## Drosophila melanogaster Dmel\CG1983 (Pyridoxal phosphate homeostasis protein)

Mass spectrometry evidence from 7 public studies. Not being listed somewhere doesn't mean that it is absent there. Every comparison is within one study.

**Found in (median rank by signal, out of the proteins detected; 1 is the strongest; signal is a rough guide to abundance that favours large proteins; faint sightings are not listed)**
testis — #1800 of 5700 (1 study)
head — #1800 of 5300 (3 studies, 1700 to 1800)
larva — #1800 of 5100 (2 studies)
prepupa — #2400 of 6900 (1 study)

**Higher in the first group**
P. entomophila infection (6 h) vs uninfected — dissected guts of adult male Drosophila melanogaster — 1.6× (n=5)
P. entomophila infection (16 h) vs uninfected — dissected guts of adult male Drosophila melanogaster — 1.7× (n=5)
P. entomophila infection (16 h) vs uninfected — dissected guts of adult female Drosophila melanogaster — 2.6× (n=5)